# Elp2 (Elongator complex protein 2) in Rattus norvegicus [Q496Z0]

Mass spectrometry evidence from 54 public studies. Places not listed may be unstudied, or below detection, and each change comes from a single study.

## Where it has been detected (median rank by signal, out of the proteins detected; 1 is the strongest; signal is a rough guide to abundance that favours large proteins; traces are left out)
* heart primordium | no. 930 of 7200 (1 study)
* ovary | no. 540 of 2400 (1 study)
* primitive heart tube | no. 1000 of 7100 (1 study)
* neurointermediate lobe of pituitary | no. 1300 of 7400 (2 studies, 1100 to 1400)
* lateral septum | no. 1100 of 3800 (1 study)
* thymus | no. 1100 of 3800 (1 study)
* INS-1 832/13 cells | no. 1100 of 3200 (1 study)
* medial amygdala | no. 1300 of 4500 (1 study)
* INS-1E cells | no. 2200 of 10000 (1 study)
* frontal cortex | no. 1700 of 5800 (2 studies, 1100 to 2300)
* spinal cord | no. 2000 of 6200 (3 studies, 94 to 3600)
* skeletal muscle | no. 1600 of 3400 (1 study)
* astrocytes | no. 1700 of 3700 (1 study)
* testis | no. 1900 of 4200 (2 studies, 1800 to 2100)
* hippocampus | no. 2100 of 4800 (7 studies, 1800 to 3100)
* lung | no. 2700 of 7600 (2 studies, 2600 to 2800)
* prostate | no. 2000 of 3900 (1 study)
* cerebral cortex | no. 2100 of 3900 (1 study)
* kidney tubules | no. 2500 of 5900 (1 study)
* PC12 cells | no. 1800 of 2900 (2 studies, 830 to 2700)
* nucleus accumbens | no. 2600 of 5900 (2 studies, 2000 to 3200)
* spleen | no. 1800 of 2600 (1 study)
* liver | no. 2400 of 4600 (3 studies, 1800 to 3100)
* left atrium | no. 2600 of 5600 (1 study)
* brain | no. 2000 of 3300 (5 studies, 1100 to 2600)
* right atrium | no. 2700 of 5700 (1 study)
* cardiomyocytes | no. 2800 of 5500 (1 study)
* kidney | no. 3300 of 7300 (3 studies, 2600 to 4200)
* right ventricle | no. 2900 of 5300 (1 study)
* neocortex | no. 2300 of 3300 (1 study)
* heart | no. 2800 of 4600 (5 studies, 950 to 3300)
* glomerulus | no. 3200 of 6200 (1 study)
* INS-1 cells | no. 2900 of 5000 (1 study)
* left ventricle | no. 3000 of 5400 (1 study)
* cerebellum molecular layer | no. 2900 of 5100 (1 study)
* cortical neurons | no. 2800 of 4700 (1 study)
* cultured neuronal cells | no. 3600 of 6300 (1 study)
* NR8383 cells | no. 3500 of 6000 (1 study)
* trigeminal ganglion | no. 3300 of 4800 (1 study)
* cerebellar white matter | no. 3300 of 4900 (1 study)
* bone marrow mesenchymal stromal cells | no. 4600 of 7300 (1 study)

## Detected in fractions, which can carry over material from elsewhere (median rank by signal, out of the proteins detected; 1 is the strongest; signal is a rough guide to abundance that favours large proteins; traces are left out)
* INS-1E cells, cytoplasm | no. 1200 of 6800 (1 study)
* frontal cortex, synaptosomes | no. 1300 of 6700 (1 study)

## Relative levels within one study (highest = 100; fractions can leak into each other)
* fractions of INS-1E cells: cytoplasm 100, whole 37, membranes 12, nucleus 7

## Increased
* spontaneously hypertensive vs normotensive Wistar Kyoto rats at 30 weeks, in cerebral arteries of spontaneously hypertensive rats vs cerebral arteries of Wistar Kyoto rats: 1.5× (n=4)
* 3 days of differentiation vs undifferentiated myoblasts, in membrane-enriched fraction of rat L6 myoblast cell line differentiated into myotubes: 1.3× (n=3)
* 7-day myotubes vs undifferentiated myoblasts, in membrane-enriched fraction of rat L6 myoblast cell line differentiated into myotubes: 1.4× (n=3)

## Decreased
* angiotumoroid (tumor cells plus microvascular fragments) vs tumor cell spheroid, in angiotumoroids of primary rat breast tumor cells co-cultured with adipose-derived microvascular fragments in low-attachment culture vs spheroids of primary rat breast tumor cells grown in low-attachment culture: 2.8× (n=4)
* angiotumoroid (tumor cells plus microvascular fragments) vs microvascular fragment spheroid, in angiotumoroids of primary rat breast tumor cells co-cultured with adipose-derived microvascular fragments in low-attachment culture vs spheroids of rat adipose-derived microvascular fragments grown in low-attachment culture: 1.6× (n=4)

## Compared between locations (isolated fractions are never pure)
* cytoplasm vs total lysate, in Rattus norvegicus INS-1E cells: 1.8× higher (n=3)
* membrane fraction vs total lysate, in Rattus norvegicus INS-1E cells: 3.9× lower (n=3)
* nucleus vs total lysate, in Rattus norvegicus INS-1E cells: 5.5× lower (n=3)
* leg muscle vs kidney, in Rattus norvegicus: 1.9× higher (n=4)
* testis vs kidney, in Rattus norvegicus: 1.5× higher (n=4)